Title: Fatty acid composition of liver from vehicle-treated male C57BL/6J mice

Livers were taken from male C57BL/6J mice that received only the vehicle in a study of early-life exposure to a dioxin-like pollutant. Lipids were extracted with chloroform and methanol, and the individual fatty acids were measured by gas chromatography–mass spectrometry. The panel covers a small set of common saturated, monounsaturated and polyunsaturated fatty acids.

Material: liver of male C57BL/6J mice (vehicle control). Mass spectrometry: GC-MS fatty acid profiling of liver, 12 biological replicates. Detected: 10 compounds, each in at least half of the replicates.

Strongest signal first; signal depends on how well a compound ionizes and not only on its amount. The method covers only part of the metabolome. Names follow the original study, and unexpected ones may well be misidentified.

Palmitic acid
Stearic acid
FA 18:2
FA 18:1
Docosahexaenoic acid
Arachidonic acid
FA 20:3
FA 22:0
Arachidic acid
FA 20:5

Palmitic and stearic acids lead the profile, followed by linoleic and oleic acids. This fits a typical mouse liver. The long-chain omega-3 docosahexaenoic acid and the omega-6 arachidonic acid, both rich in membrane phospholipids, come next.